nuo10.4 – NADH:ubiquinone oxidoreductase 10.4kD subunit, Neurospora crassa

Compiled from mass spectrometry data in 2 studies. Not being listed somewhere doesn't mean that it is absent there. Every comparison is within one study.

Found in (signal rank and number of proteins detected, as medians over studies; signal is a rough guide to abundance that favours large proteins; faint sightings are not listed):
cultured cells; #1600 of 3600 (1 study)
mycelium; #2100 of 3600 (1 study)
conidia; #2300 of 3600 (1 study)